# Sergef (Secretion-regulating guanine nucleotide exchange factor), Mus musculus

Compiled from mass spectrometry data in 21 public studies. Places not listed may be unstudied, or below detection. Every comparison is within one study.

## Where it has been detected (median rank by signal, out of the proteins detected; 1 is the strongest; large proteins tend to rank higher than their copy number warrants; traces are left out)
- MII oocytes — #2200 of 5200 (2 studies, 1400 to 3000)
- late 2-cell embryo — #2200 of 5200 (2 studies, 1700 to 2700)
- late 1-cell embryo — #2400 of 5200 (2 studies, 1900 to 3000)
- cortex — #2800 of 6700 (1 study)
- midbrain — #2900 of 5100 (1 study)
- pancreas — #3800 of 7900 (1 study)
- striatum — #3100 of 5100 (1 study)
- IMG microglial cells — #4800 of 8300 (1 study)
- BV-2 cells — #4800 of 8100 (1 study)
- primary neurons — #5300 of 9200 (1 study)
- cortical neurons — #4600 of 6900 (1 study)
- kidney — #4600 of 6700 (4 studies, 3900 to 5700)
- Th2 cells — #5100 of 7200 (1 study)
- liver — #5900 of 9600 (2 studies, 5800 to 5900)
- pancreatic islets — #5700 of 8500 (2 studies, 5500 to 5900)
- brain — #5800 of 8700 (2 studies, 4900 to 6700)
- thalamus — #6000 of 8800 (1 study)
- glomeruli — #6800 of 9700 (1 study)

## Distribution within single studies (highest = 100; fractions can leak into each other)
- morula 100, 8-cell embryo 95, late 2-cell embryo 94, 4-cell embryo 82, down to blastocyst 30

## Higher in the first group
- medium conditioned for 24 h by gonadal white adipose tissue adipocytes from high-fat-diet-fed mice; medium from Atg7 knockout adipocytes vs medium from wild type adipocytes, both on high-fat diet: 1.5-fold (n=4)

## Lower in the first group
- B cells purified from lymph nodes of adult C57BL/6 mice; anti-CD40 (40 h) vs naive: 1.8-fold (n=3)
- B cells purified from lymph nodes of adult C57BL/6 mice; anti-CD40 + IL-4 (40 h) vs naive: 2-fold (n=3)
- B cells purified from lymph nodes of adult C57BL/6 mice; anti-IgM + anti-CD40 + IL-4 (40 h) vs naive: 2.6-fold (n=3)
- B cells purified from lymph nodes of adult C57BL/6 mice; anti-IgM + IL-4 (40 h) vs naive: 2.1-fold (n=3)